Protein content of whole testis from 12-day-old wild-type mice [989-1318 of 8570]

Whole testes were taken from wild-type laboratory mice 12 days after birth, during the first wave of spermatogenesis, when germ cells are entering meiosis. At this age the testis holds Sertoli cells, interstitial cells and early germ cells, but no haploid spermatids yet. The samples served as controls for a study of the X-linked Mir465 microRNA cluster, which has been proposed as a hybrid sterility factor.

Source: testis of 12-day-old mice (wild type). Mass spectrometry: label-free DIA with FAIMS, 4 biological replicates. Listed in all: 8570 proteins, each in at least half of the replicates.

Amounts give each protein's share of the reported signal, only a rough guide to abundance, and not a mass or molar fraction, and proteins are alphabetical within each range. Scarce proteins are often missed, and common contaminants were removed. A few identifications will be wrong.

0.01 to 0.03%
Abcd3
Abcf2
Acad9
Acin1
Aco1
Acot7
Acot9
Acss1
Actn4
Actr2
Add1
Adh1
Afg3l2
Ahcyl1
Ahsa1
Aimp1
Aimp2
Alyref
Anp32b
Anxa7
Ap2s1
Ap3b1
Apip
Arl3
Arl8b
Arpc5
Arpc5l
Arpp19
Asl
Ass1
Atp1b1
Atp6v1e1
Baz1b
Bdh1
Blvra
Bola2
Btf3l4
Bub3
C1qbp
Cadm1
Capn6
Caprin1
Cat
Cav1
Cavin1
Ccar2
Cct6b
Cd2ap
Cd81
Cdipt
Cdk5
Cdv3
Celf1
Chchd3
Chmp4b
Ckap4
Clic4
Cnn3
Cnot1
Col4a1
Col4a2
Cops2
Cops3
Cops6
Cops7a
Cops8
Copz1
Coro1b
Coro1c
Cotl1
Cox7a2
Cpq
Cpsf7
Cpt1a
Csde1
Csrp1
Ctnna1
Ctsb
Ctsl
Cul3
Cyb5r1
Cyfip1
Dcakd
Dctn2
Ddx23
Dis3
Dnaja1
Dnmt1
Dpysl4
Dpysl5
Drg1
Dut
Eci2
Edc4
Eif1ax
Eif2b3
Eif3h
Eif3k
Eif3m
Eif4h
Eif5a
Eif5b
Eln
Eloc
Elp1
Enoph1
Eps15
Erap1
Erlin2
Ero1a
Etfdh
Fam162a
Farsa
Fen1
Fga
Fgb
Fkbp10
Fkbp5
Fn1
Gar1
Gatd3
Gc
Gfus
Glrx3
Gnai2
Gpx4
Gspt1
Gspt2
Gsto1
Gtf2i
Guk1
H1-2
Hacd3
Hdhd2
Hells
Hint2
Hmgcs1
Hmox2
Hnrnph2
Hnrnph3
Hnrnpul1
Hpcal1
Hsph1
Huwe1
Iah1
Iars2
Idh3b
Idh3g
Ik
Inha
Iqgap1
Isoc2a
Klc2
Kng1
Krt7
Lamb2
Lamc1
Lamp1
Lamp2
Lancl1
Lasp1
Lsm2
Lsm6
Manf
Map1b
Mbnl1
Mcam
Mcmbp
Mdn1
Mesd
Metap2
Mob1a
Mov10
Mpst
Msh2
Mtap
Mtdh
Mtrex
Mycbp2
Myo1c
Myo7a
Naa15
Naa16
Nap1l1
Napa
Napg
Ncstn
Ndufa10
Ndufa13
Ndufa2
Ndufb11
Ndufs7
Ndufs8
Nectin2
Nf1
Nit2
Nnt
Nolc1
Nop58
Npl
Nploc4
Npm3
Nrdc
Nt5c2
Nudt10/Nudt11
Numa1
Nup155
Oplah
Osbpl9
Paip1
Pdap1
Pdcd10
Pdcd11
Pdha1
Pdhb
Pdk3
Pelp1
Pepd
Pfdn1
Pfdn5
Pgm2l1
Pgm3
Pgrmc2
Phf5a
Plch1
Plec
Plg
Pmpca
Pold1
Polr1c
Ppil1
Ppm1g
Ppp1r12a
Ppp1r7
Ppp2r1b
Ppt1
Prkar1a
Prkar2b
Prmt5
Prpsap2
Psmc6
Psmd8
Ptbp2
Pura
Pzp
Qki
Rab10
Rab31
Rbmx
Rcn2
Rpa1
Rpl29
Rpl37
Rpl38
Rps26
Rps27
Rps29
Rps6ka3
Rras
Rrbp1
Rsl1d1
Rtn4
Sacm1l
Samm50
Sart3
Sbno1
Scp2
Scrib
Sec11a
Sec23a
Sec61a2
Septin11
Septin2
Serpinc1
Sf3b6
Sh3gl1
Slc44a2
Slc52a3
Smc3
Smchd1
Smu1
Snap47
Snrnp200
Snrpa
Sntb2
Snx12
Sod2
Sparc
Srp54
Srp68
Ssbp1
Stom
Stoml2
Stx12
Sumo1
Sumo2
Supt5h
Surf4
Sycp3
Tagln2
Tars1
Tcea1
Tfg
Thumpd1
Timm13
Timm44
Tm9sf2
Tm9sf4
Tmem109
Top2b
Tpm1
Trappc3
Trip13
Twf1
Txnrd1
U2af1
Uba1y
Ubqln1
Ubr2
Ubr4
Uchl3
Ufd1
Umps
Usp47
Vapb
Vps4b
Wars1
Wdr62
Xpo7
Yars1